== Neurospora crassa NCU09710 Prenylcysteine lyase [Q7S2R6] ==

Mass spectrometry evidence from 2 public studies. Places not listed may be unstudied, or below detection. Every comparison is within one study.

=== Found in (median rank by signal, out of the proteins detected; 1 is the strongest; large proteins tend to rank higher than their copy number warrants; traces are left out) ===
* mycelium  #1600 of 3600 (1 study)
* cultured cells  #2200 of 3600 (1 study)
* conidia  #2400 of 3600 (1 study)